Title: Homo sapiens Tyrosine-protein kinase JAK3 (JAK3)

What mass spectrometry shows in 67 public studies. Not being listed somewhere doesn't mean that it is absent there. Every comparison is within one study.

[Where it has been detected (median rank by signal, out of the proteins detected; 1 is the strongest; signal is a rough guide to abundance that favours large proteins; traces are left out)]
  pelvis [#81 of 5400 (1 study)]
  skull bone marrow [#90 of 4300 (1 study)]
  vertebra [#180 of 5700 (1 study)]
  skull [#260 of 5100 (1 study)]
  JJN-3 cells [#1300 of 8400 (1 study)]
  hair shaft [#310 of 440 (1 study)]
  T2 cells [#1200 of 4700 (1 study)]
  KG-1a cells [#1400 of 6000 (1 study)]
  blood platelets [#1200 of 3200 (3 studies, 770 to 1300)]
  platelets [#1300 of 3500 (4 studies, 1200 to 2400)]
  heart left ventricle [#1900 of 5500 (1 study)]
  KG-1 cells [#2200 of 6000 (1 study)]
  NCI-H929 cells [#2700 of 8500 (1 study)]
  CD8+ T cells [#1600 of 2900 (1 study)]
  HMy2.C1R cells [#2600 of 7700 (1 study)]
  SD-1 cells [#2300 of 5700 (1 study)]
  LPS141 cells [#2800 of 8200 (1 study)]
  CD4+ T cells [#2700 of 7700 (2 studies, 2600 to 2900)]
  peripheral blood AML blasts [#2300 of 5500 (1 study)]
  KBM-7 cells [#2800 of 7500 (1 study)]
  U-937 cells [#2700 of 6400 (3 studies, 2500 to 3100)]
  TEX cells [#3000 of 6800 (1 study)]
  NCI-H2030 cells [#3300 of 7900 (1 study)]
  CD4+ CAR-T cells [#2700 of 5100 (1 study)]
  HSB-2 cells [#2200 of 3300 (1 study)]
  T cells [#2800 of 4800 (4 studies, 2000 to 3300)]
  blood [#2400 of 3400 (1 study)]
  CD4+CCR6+ T cells [#2900 of 5000 (1 study)]
  SEM cells [#3700 of 8100 (1 study)]
  CD8+ CAR-T cells [#3300 of 6400 (1 study)]
  U1 cells (Homo sapiens with Human immunodeficiency virus 1) [#3500 of 6400 (1 study)]
  lentoid bodies [#4100 of 8700 (1 study)]
  T-ALL cells [#3800 of 7500 (1 study)]
  lymphoma cell lines [#4200 of 9100 (1 study)]
  NCI-H1975 cells [#4000 of 7900 (1 study)]
  peripheral blood mononuclear cells [#3600 of 6300 (3 studies, 3100 to 4100)]
  iPSC-derived macrophages [#4300 of 9100 (1 study)]
  HEL cells [#3500 of 5500 (1 study)]
  Ramos cells [#3900 of 6700 (2 studies, 3500 to 4300)]
  MOLT-4 cells [#3600 of 5600 (2 studies, 3000 to 4200)]
  RC-K8 cells [#4300 of 7800 (1 study)]
  NALM-6 cells [#4600 of 8100 (1 study)]
  mobilized peripheral blood CD34+ cells [#4600 of 8300 (1 study)]
  HEL92.1.7 cells [#3900 of 5800 (1 study)]
  Jurkat cells [#4700 of 7600 (2 studies, 4300 to 5000)]
  MM.1S cells [#5000 of 8300 (1 study)]
  melanoma [#4700 of 7300 (1 study)]
  LP-1 cells [#5100 of 8100 (1 study)]
  fibroblasts [#5000 of 7600 (1 study)]
  HepG2 cells [#5400 of 8200 (1 study)]
  SH-SY5Y cells [#5600 of 8700 (1 study)]

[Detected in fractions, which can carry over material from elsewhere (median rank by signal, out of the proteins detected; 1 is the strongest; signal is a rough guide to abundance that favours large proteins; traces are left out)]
  plasma cells, cell surface [#190 of 3500 (1 study)]
  primary NK cells, extracellular vesicles [#420 of 1700 (1 study)]

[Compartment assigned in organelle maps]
  nucleus (UniProt gives endomembrane system and cytoplasm) [NCI-H1975 cells]

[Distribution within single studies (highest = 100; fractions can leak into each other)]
  BT-549 cells 100, SK-BR-3 cells 91, HCC1954 cells 85, LCC2 cells 83, down to HCC70 cells 49
  EBV B lymphoblastoid cells cell surface 100, BEL-1 cells cell surface 61, REH cells cell surface 27, KOPN-8 cells cell surface 24, down to RS4;11 cells cell surface 14
  KG-1a cells 100, KG-1 cells 46, SD-1 cells 42, U-937 cells 24, down to MM6 cells 2
  CCRF-HSB-2 cells 100, ALL-SIL cells 100, TALL-104 cells 95, COG-LL-356h cells 91, down to KARPAS-45 cells 20
  NCI-H2030 cells 100, NCI-H1975 cells 69, LPS141 cells 61, Jurkat cells 27
  MOLM-16 cells 100, NOMO-1 cells 7

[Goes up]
  primary B cells isolated from human peripheral blood and cultured; EBV infection (2 days) vs uninfected: 2.9× (n=3)
  primary B cells isolated from human peripheral blood and cultured; EBV infection (4 days) vs uninfected: 2.6× (n=3)
  primary B cells isolated from human peripheral blood and cultured; EBV infection (7 days) vs uninfected: 2.1× (n=3)
  primary B cells isolated from human peripheral blood and cultured; EBV infection (14 days) vs uninfected: 1.9× (n=3)
  primary B cells isolated from human peripheral blood and cultured; EBV infection (28 days) vs uninfected: 1.5× (n=3)
  primary chronic lymphocytic leukemia B cells from peripheral blood of patients, cultured ex vivo; 48 h after BCR stimulation vs before stimulation: 2.4× (n=6)
  primary chronic lymphocytic leukemia B cells from peripheral blood of patients, cultured ex vivo; 96 h after BCR stimulation vs before stimulation: 2.9× (n=6)
  human iPSC-derived microglia-like cells; 1000 nM PTN vs untreated: 1.9× (n=4)
  human Jurkat T cells; activation for 18 h vs unstimulated: 1.9× (n=3)
  in vitro polarized macrophages derived from blood monocytes of healthy donors; M1 polarization (LPS + IFN-gamma) vs M2 polarization (IL-4 + IL-13): 11× (n=3)
  human SEM B-cell acute lymphoblastic leukemia cells carrying an auxin-inducible degron on CTCF; CTCF degradation by IAA (24 h) vs untreated: 1.4× (n=3)
  human SEM B-cell acute lymphoblastic leukemia cells carrying an auxin-inducible degron on CTCF; CTCF degradation by IAA (48 h) vs untreated: 1.6× (n=3)

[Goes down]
  chronically stimulated human primary CD8+ T cells expanded in culture; TWS119 (7 µmol/L) vs DMSO: 1.5× (n=3)
  in vitro stimulated primary human T cells; chronic vs acute stimulation at day 6: 1.7× (n=3)

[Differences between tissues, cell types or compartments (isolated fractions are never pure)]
  extracellular vesicles from conditioned medium of human Jurkat cells; 100,000 g pellet vs 10,000 g pellet: 2.5× higher (n=3)
  Homo sapiens cell surface; RS4;11 B-ALL cells vs EBV B lymphoblastoid cells: 7.1× lower (n=3)
  Homo sapiens; skull vs pelvis: 2.4× lower (n=15)

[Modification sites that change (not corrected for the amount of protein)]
  S17 phosphorylation (P52333): washed blood platelets from healthy adult volunteers; CRP-XL (10 µg/ml, 5 min) vs resting: 3.8× higher (n=5)